== Os05g0272800 – Os05g0272800 protein in Oryza sativa [A0A0P0WK82] ==

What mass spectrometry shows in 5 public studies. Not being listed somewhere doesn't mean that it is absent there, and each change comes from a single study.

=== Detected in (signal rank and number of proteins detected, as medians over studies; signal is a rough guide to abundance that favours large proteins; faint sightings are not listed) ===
shoot: rank 1000 of 4300 (1 study)
shoot (Oryza sativa with Rhizoctonia solani): rank 1100 of 4300 (1 study)
leaf: rank 1600 of 7500 (3 studies, 1600 to 2000)
seedling: rank 2000 of 4200 (1 study)
seed: rank 3800 of 6000 (1 study)

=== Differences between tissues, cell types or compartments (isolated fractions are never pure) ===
seed vs leaf — Oryza sativa — 3.9× lower (n=3)